DEPTOR (DEP domain-containing mTOR-interacting protein), Homo sapiens

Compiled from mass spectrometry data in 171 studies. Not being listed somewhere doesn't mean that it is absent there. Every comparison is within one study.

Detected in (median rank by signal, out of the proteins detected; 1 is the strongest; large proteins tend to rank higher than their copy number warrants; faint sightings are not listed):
KMS-34 cells  #370 of 4700 (1 study)
intestinal organoid monolayers (Homo sapiens with microbial community)  #1200 of 6300 (1 study)
MM.1S cells  #1100 of 5400 (7 studies, 680 to 1900)
type 2 skeletal muscle fibers  #700 of 1900 (1 study)
D283 Med cells  #1800 of 9600 (1 study)
naive pluripotent stem cells  #1500 of 4300 (1 study)
Ramos cells  #1700 of 5500 (4 studies, 1500 to 2300)
adrenal gland  #2000 of 6900 (2 studies, 1700 to 2300)
RPMI-8226 cells  #1700 of 4900 (3 studies, 460 to 1800)
patient-derived tumoroids  #2100 of 6600 (1 study)
type 1 skeletal muscle fibers  #1100 of 1900 (1 study)
valve interstitial cells  #2200 of 7600 (1 study)
LS180 cells  #2700 of 11000 (1 study)
Ishikawa cells  #1900 of 5400 (2 studies, 1800 to 2000)
skeletal muscle fibers  #1300 of 2300 (2 studies)
esophagus  #1700 of 3400 (1 study)
skeletal muscle  #1600 of 3100 (8 studies, middle half 1100 to 1700)
cardiac fibroblasts  #1800 of 3900 (1 study)
ME-1 cells  #2400 of 5800 (1 study)
mobilized peripheral blood CD34+ cells  #2900 of 8300 (1 study)
SW1463 cells  #3000 of 8600 (1 study)
JJN-3 cells  #3000 of 8400 (1 study)
MCF7 cells  #2500 of 6000 (6 studies, 960 to 5600)
exocrine pancreas parenchyma  #2600 of 5900 (1 study)
cultured cancer cells  #3100 of 8300 (1 study)
ileum  #2000 of 3500 (1 study)
ovarian tumor  #3000 of 7300 (3 studies, 2500 to 4000)
bone marrow mesenchymal stromal cells  #2400 of 4800 (2 studies, 1400 to 3500)
OPM-2 cells  #3200 of 8100 (1 study)
NCI-H929 cells  #3300 of 8500 (1 study)
tumor  #2800 of 6200 (1 study)
Hs 578T cells  #2600 of 5500 (1 study)
Kasumi-1 cells  #2500 of 5000 (2 studies, 2400 to 2700)
kidney tubules  #2500 of 5000 (1 study)
anterior lens capsule  #2700 of 5500 (1 study)
granulosa cells  #2800 of 5700 (1 study)
kidney  #3000 of 6400 (1 study)
kidney tubulointerstitium  #3100 of 6800 (1 study)
iPSC-derived astrocytes  #2700 of 5200 (1 study)
kidney cortex  #3000 of 6200 (1 study)
T47D cells  #2700 of 4800 (1 study)
pancreas  #3100 of 6300 (2 studies, 2600 to 3600)
coronary artery smooth muscle cells  #2400 of 3600 (2 studies, 2200 to 2500)
aortic valve  #2400 of 3800 (1 study)
liver  #2800 of 4900 (6 studies, 1800 to 4200)
TEX cells  #3300 of 6800 (1 study)
AsPC-1 cells  #2500 of 4000 (1 study)
CD34+ hematopoietic stem/progenitor cells  #3500 of 7000 (1 study)
skin  #3000 of 5400 (1 study)
bone marrow plasma cells  #3200 of 5900 (1 study)
pancreatic stroma  #3100 of 5300 (1 study)
hepatocytes  #2800 of 4500 (1 study)
hepatic stellate cells  #3400 of 6400 (1 study)
soleus muscle  #2900 of 4700 (2 studies, 1900 to 3900)
mammary xenograft tumor (Homo sapiens with Mus musculus)  #3900 of 8100 (1 study)
liver spheroids  #3300 of 5900 (1 study)
pancreatic islets  #3600 of 6900 (1 study)
BT-474 cells  #3200 of 5400 (2 studies, 2600 to 3800)
ovarian carcinoma  #2900 of 4400 (1 study)
VCaP cells  #3500 of 6300 (2 studies, 3300 to 3700)
KM12 cells  #2900 of 4300 (1 study)
colon organoids  #3900 of 7500 (1 study)
colon goblet cells  #3700 of 6800 (1 study)
leukemic stem/progenitor cells  #4000 of 7800 (1 study)
sperm  #3800 of 6800 (2 studies, 2800 to 4700)
HEK293 cells  #4400 of 9300 (2 studies, 2100 to 6700)
KBM-7 cells  #4000 of 7500 (1 study)
breast tumor  #3200 of 4900 (3 studies, 2600 to 3500)
glioblastoma cells  #4000 of 7200 (1 study)
LP-1 cells  #4300 of 8100 (1 study)
BE(2)-C cells  #4100 of 7400 (1 study)
metastatic pancreatic ductal adenocarcinoma tumor  #4000 of 7000 (1 study)
lung  #4700 of 9800 (2 studies, 4600 to 4800)
trophectoderm-like cells  #4500 of 8600 (1 study)
choroid plexus organoids  #3900 of 6300 (1 study)
KM12L4a cells  #3700 of 5600 (1 study)
iPSC-derived microglia  #4000 of 6500 (1 study)
transplanted colon organoids  #4100 of 6700 (1 study)
HPAC cells  #4000 of 6100 (1 study)
GP2d cells  #4200 of 6700 (1 study)
exocrine pancreas  #4200 of 6700 (1 study)
low-grade serous ovarian carcinoma cell lines  #3800 of 5500 (1 study)
placenta barrier model  #4300 of 7000 (1 study)
NCI-H660 cells  #5000 of 9500 (1 study)
U937 cells  #4200 of 6400 (1 study)
white matter  #4300 of 6900 (1 study)
liver metastasis  #4400 of 7000 (1 study)
HAP1 cells  #4200 of 6400 (1 study)
colorectal tumor  #4800 of 8000 (2 studies, 3500 to 6000)
prostate cancer organoids  #4500 of 7100 (1 study)
MV4-11 cells  #4700 of 7400 (3 studies, 4500 to 6400)
enteroids  #4400 of 6300 (1 study)
HCT116 cells  #4500 of 6700 (1 study)
HT-29 cells  #5400 of 9400 (2 studies, 5000 to 5800)
pancreatic neuroendocrine neoplasm  #4600 of 7000 (1 study)
prostate cancer cells  #5500 of 9600 (1 study)
prefrontal cortex  #5200 of 8500 (1 study)
MDA-MB-231 cells  #5000 of 7500 (2 studies, 3700 to 6200)
Caco-2 cells  #5000 of 7400 (1 study)
Caco-2 cells (Homo sapiens with Severe acute respiratory syndrome coronavirus 2)  #5000 of 7400 (1 study)
melanoma  #5100 of 7300 (1 study)
LNCaP cells  #5700 of 8800 (1 study)
MIA PaCa-2 cells  #6000 of 8600 (1 study)
iPSC-derived cardiomyocytes  #7000 of 11000 (1 study)
SK-MEL-28 cells  #7100 of 11000 (1 study)
Merkel cell carcinoma xenograft tumor (Homo sapiens with Mus musculus)  #7200 of 11000 (1 study)

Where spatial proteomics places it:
cytosol (UniProt gives lysosome)  SGBS preadipocytes

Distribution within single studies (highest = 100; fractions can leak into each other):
thyroid cancer cells 100, haematopoietic and lymphoid cancer cell lines 58, pleura cancer cell lines 48, large intestine cancer cell lines 40, down to bone cancer cell lines 14
MCF7 cells 100, HCC70 cells 39, SK-BR-3 cells 35, LCC2 cells 35, down to BT-549 cells 23
HCC1419 cells 100, MCF7 cells 47, MDA-MB-157 cells 47, T47D cells 31, down to BT-20 cells 15
HCC1599 cells 100, HCC2157 cells 82, SUM185PE cells 51, MDA-MB-231 cells 48, down to BT-549 cells 35
ME-1 cells 100, Kasumi-1 cells 73, UT-7 cells 22, OCI-AML5 cells 17, down to EOL-1 cells 4
Kasumi-10 cells 100, MOLT-14 cells 67, MN-60 cells 45, TMD5 cells 26, down to CCRF-HSB-2 cells 5

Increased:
6 Gy irradiation (48 h) vs untreated, in PBRM1 knockout cells, in human 1BR3-hTERT immortalized fibroblasts: 4.7× (n=2)
22Rv1 prostate cancer cells vs benign RWPE-1 cells, both in MEM, in human 22Rv1 prostate cancer cells vs human RWPE-1 benign prostate epithelial cells: quantified only in 22Rv1 (n=3)
TGS1 knockdown vs control shRNA, in human acute myeloid leukaemia cells: 1.7× (n=3)
SARS-CoV-2 infection (24 h) vs mock, in human Calu-3 cells: 1.4× (n=3)
10 mM FAC vs untreated, in human Huh7 hepatoma cells: 1.6× (n=4)
induced hepatocytes vs iPSCs, both control, in induced hepatocytes differentiated from human iPSCs in culture vs human induced pluripotent stem cells: 9.1× (n=5)
day 4 vs day 0 of neuronal differentiation, in H9 human embryonic stem cells differentiating into induced neurons by NGN2 induction: 1.8× (n=2)
day 6 vs day 0 of neuronal differentiation, in H9 human embryonic stem cells differentiating into induced neurons by NGN2 induction: 1.5× (n=2)
day 12 vs day 0 of neuronal differentiation, in H9 human embryonic stem cells differentiating into induced neurons by NGN2 induction: 1.4× (n=2)
day 11 of differentiation vs day 0 iPSCs, in human Ff-I01 iPSCs differentiated into hepatocyte-like cells in 2D culture: 4.4× (n=3)
day 13 of differentiation vs day 0 iPSCs, in human Ff-I01 iPSCs differentiated into hepatocyte-like cells in 2D culture: 5.2× (n=3)
day 17 of differentiation vs day 0 iPSCs, in human Ff-I01 iPSCs differentiated into hepatocyte-like cells in 2D culture: 5.6× (n=2)
day 21 of differentiation vs day 0 iPSCs, in human Ff-I01 iPSCs differentiated into hepatocyte-like cells in 2D culture: 5.8× (n=3)
hepatocellular carcinoma tumor vs adjacent non-tumor tissue, in liver tissue from patients with hepatocellular carcinoma: 1.5× (n=124)
LNCaP prostate cancer cells vs benign RWPE-1 cells, both in MEM, in human LNCaP prostate cancer cells vs human RWPE-1 benign prostate epithelial cells: quantified only in LNCaP (n=3)
lung tumor vs normal tumor-adjacent tissue, in lung tissue of non-small cell lung cancer patients: 1.7× (n=25)
IGF1 supplementation vs none, day 9 of differentiation, in primary human myotubes differentiated in culture from skeletal muscle myoblasts in serum-free medium: 2.8× (n=4)
DOT1L inhibitor plus EZH2 inhibitor vs DMSO, in human OCI-Ly18 diffuse large B cell lymphoma cells: 1.8× (n=4)
re-adherent cells vs spheroids, in human epithelial ovarian cancer cells: 1.5× (n=3)
RMC-7977 (168 h) vs DMSO, in human PANC-1 pancreatic cancer cells: 2.9× (n=3)
day 59 duct-like organoids vs day 13 pancreatic progenitors, in pancreatic cells differentiated in vitro from human embryonic stem cell line HUES8: 2.3× (n=3)
day 3 vs day 0 of neuronal induction, 2D culture, in human ReNcell neural stem cells differentiated into neurons: 2× (n=2)
day 8 vs day 0 of neuronal induction, 2D culture, in human ReNcell neural stem cells differentiated into neurons: 2.1× (n=2)
day 18 vs day 0 of neuronal induction, 2D culture, in human ReNcell neural stem cells differentiated into neurons: 2.2× (n=2)
day 3 vs day 0 of neuronal induction, 3D culture, in human ReNcell neural stem cells differentiated into neurons: 2× (n=2); this study has 2 more such comparisons
TBXT-inhibiting DARPin D4 vs control DARPin E3_5, both with non-targeting sgRNA, in human UM-Chor1 chordoma cells expressing Cas9: 2.1× (n=3)

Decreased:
riboflavin-deficient vs 1 µM riboflavin medium, 96 h, in human A375 melanoma cells: 2.1× (n=5)
riboflavin-deficient vs 1 µM riboflavin medium, 144 h, in human A375 melanoma cells: 2.3× (n=5)
influenza A virus infection (18 h) vs mock, in human A549 cells: quantified only in mock (n=3)
triple-negative breast tumor vs matched adjacent non-tumor tissue, in surgically resected breast tissue from patients with triple-negative breast cancer: 1.5× (n=9)
alpha variant SARS-CoV-2 (7 days) vs not infected, in human Calu-3 lung adenocarcinoma cells: 1.6× (n=3)
rosiglitazone vs solvent control, in adipocytes differentiated in culture from stromal vascular fraction cells of human subcutaneous adipose tissue: 5.6× (n=7)
CB039 (24 h) vs DMSO, in human HCT-116 colon cancer cells: 2.2× (n=4)
abasic-modified miR-34a vs negative control siRNA, in human HEK293T cells: 1.4× (n=5)
MERS-CoV infection (24 h) vs mock, in human Huh7 hepatoma cells: 2.2× (n=3)
day 1 vs day 0 of neuronal differentiation, in H9 human embryonic stem cells differentiating into induced neurons by NGN2 induction: 1.4× (n=2)
PUM2 siRNA vs non-targeting siRNA, in human KGN granulosa tumor cells: 2.3× (n=3)
day 34 vs day 22 of differentiation, in kidney organoids differentiated from human induced pluripotent stem cells: 2× (n=3)
squamous cell carcinoma vs adenocarcinoma, in early-stage non-small cell lung cancer tumours: 1.6× (n=32)
large cell carcinoma vs adenocarcinoma, in early-stage non-small cell lung cancer tumours: 1.3× (n=22)
large cell neuroendocrine carcinoma vs adenocarcinoma, in early-stage non-small cell lung cancer tumours: 1.5× (n=10)
co-culture with MDA-MB-231 cells (24 h, Transwell) vs culture alone, in human MCF7 breast cancer cells: 1.3× (n=3)
co-culture with neural progenitor cells vs spheroids alone, in human MCF-7 breast cancer cells FACS-sorted from 3D spheroids: 1.6× (n=4)
tamoxifen-resistant (TAMR) vs parental, both serum-starved and unstimulated, in human MCF7 breast cancer cells: 2.7× (n=3)
E14 (1 µM, 18 h) vs DMSO, in human MM.1S multiple myeloma cells: 1.7× (n=4)
IFN-γ (24 h) vs no IFN-γ, both with negative control siRNA, in human NCI-H1944 lung adenocarcinoma cells: 1.4× (n=3)
10 µM TBBPA vs DMSO (8 days), in in vitro differentiated human SGBS adipocytes: 1.7× (n=4)
2% DMSO vs N2B27 medium without DMSO, in human naive pluripotent stem cells differentiated in 2D culture toward trophectoderm: 3.1×
prostratin vs untreated, in human U1 promonocytic cells latently infected with HIV-1: 1.3× (n=3)
temozolomide for 6 days vs untreated, in human U251 glioblastoma cells under continuous temozolomide treatment: 1.9× (n=5)
temozolomide for 10 days vs untreated, in human U251 glioblastoma cells under continuous temozolomide treatment: 1.6× (n=5)
DON vs untreated, in human U937 promonocytic cells: 1.5× (n=3)
DON plus prostratin vs untreated, in human U937 promonocytic cells: 1.8× (n=3)
1 nM R1881 for 28 h vs DMSO, in human VCaP prostate cancer cells after 2 days in hormone-deprived medium: 1.9× (n=3)

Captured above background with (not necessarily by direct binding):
sHA1 pull-down vs biotin alone, in pull-downs with NeutrAvidin beads from lysates of human bone marrow stromal cells: quantified only in sHA1 (n=5)
3D spheres enriched for cancer stem cells vs adherent 2D culture, in primary high-grade serous ovarian cancer cells derived from patient ascites and cultured ex vivo: 1.8× (n=10)

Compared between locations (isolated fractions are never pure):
nucleus vs cytosol, resting cells, in Homo sapiens CD4+ T cells: 3.2× lower (n=3)
membrane/organelle fraction vs cytosol, resting cells, in Homo sapiens CD4+ T cells: 2.5× lower (n=3)
type II vs type I fibers, before training, in Homo sapiens skeletal muscle: 1.7× higher (n=12)
type II vs type I fibers, before training, in Homo sapiens skeletal muscle: 1.8× higher (n=12)
type 2 vs type 1 fibres, before training, in Homo sapiens: 1.9× higher (n=5)

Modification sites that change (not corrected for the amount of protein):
S19 phosphorylation (Q8TB45): 10% serum (10 min) vs untreated, in human cardiac myocytes (HCM) in culture: 2.8× lower (n=4)
S244 phosphorylation (Q8TB45): 30 min anti-IgM stimulation vs unstimulated, both with DMSO solvent, in human BL-2 Burkitt lymphoma cells: 1.6× lower (n=2)
S244 phosphorylation (Q8TB45): 10% serum (10 min) vs untreated, in human cardiac myocytes (HCM) in culture: 3.7× lower (n=4)
S244 phosphorylation (Q8TB45): 10% serum (10 min) vs untreated, in human DLD-1 cells: 32× lower (n=4)
S244 phosphorylation (Q8TB45): MRTX1257 (24 h) vs DMSO, in human NCI-H358 lung cancer cells: 1.3× higher (n=4)
S244 phosphorylation (Q8TB45): 10% serum (10 min) vs untreated, in human MIA PaCa-2 cells: 4.5× lower (n=4)
S244 phosphorylation (Q8TB45): 2 µM rosiglitazone vs solvent control, in differentiated human SGBS adipocytes at day 12: 7.2× higher (n=4)
S258 phosphorylation (Q8TB45): 30 min anti-IgM stimulation vs unstimulated, both with DMSO solvent, in human BL-2 Burkitt lymphoma cells: 1.4× higher (n=2)
S260 phosphorylation (Q8TB45): 30 min anti-IgM stimulation vs unstimulated, both with DMSO solvent, in human BL-2 Burkitt lymphoma cells: 1.6× higher (n=2)
S260 phosphorylation (Q8TB45): 10% serum (10 min) vs untreated, in human ML-1 cells: 3.7× higher (n=4)
S260 phosphorylation (Q8TB45): differentiated adipocytes (solvent) vs preadipocytes, in differentiated human SGBS adipocytes at day 12 vs human SGBS preadipocytes: 3.4× higher (n=4)
S263 phosphorylation (Q8TB45): 30 min anti-IgM stimulation vs unstimulated, both with DMSO solvent, in human BL-2 Burkitt lymphoma cells: 3.5× higher (n=2)
S263 phosphorylation (Q8TB45): MRTX1257 (72 h) vs DMSO, in human NCI-H358 lung cancer cells: 1.5× higher (n=4)
S265 phosphorylation (Q8TB45): 4 days vs 0 min of differentiation, in human pluripotent stem cells differentiating into cerebral organoids: 1.7× lower (n=4)
S280 phosphorylation (Q8TB45): 10% serum (10 min) vs untreated, in human cardiac myocytes (HCM) in culture: 15× lower (n=4)
S280 phosphorylation (Q8TB45): 2 µM rosiglitazone vs solvent control, in differentiated human SGBS adipocytes at day 12: 6.6× lower (n=4)
S280 phosphorylation (Q8TB45): differentiated adipocytes (solvent) vs preadipocytes, in differentiated human SGBS adipocytes at day 12 vs human SGBS preadipocytes: 7.9× higher (n=4)
S282 phosphorylation (Q8TB45): 2 µM rosiglitazone vs solvent control, in differentiated human SGBS adipocytes at day 12: quantified only in solvent (n=4)
S282 phosphorylation (Q8TB45): differentiated adipocytes (solvent) vs preadipocytes, in differentiated human SGBS adipocytes at day 12 vs human SGBS preadipocytes: quantified only in solvent (n=4)
S291 phosphorylation (Q8TB45): 2 µM rosiglitazone vs solvent control, in differentiated human SGBS adipocytes at day 12: 3.6× lower (n=4)
S299 phosphorylation (Q8TB45): 10% serum (10 min) vs untreated, in human cardiac myocytes (HCM) in culture: 30× lower (n=4)
S299 phosphorylation (Q8TB45): 10% serum (10 min) vs untreated, in human ML-1 cells: 2.6× lower (n=4)
S299 phosphorylation (Q8TB45): 2 µM rosiglitazone vs solvent control, in differentiated human SGBS adipocytes at day 12: 5.8× lower (n=4)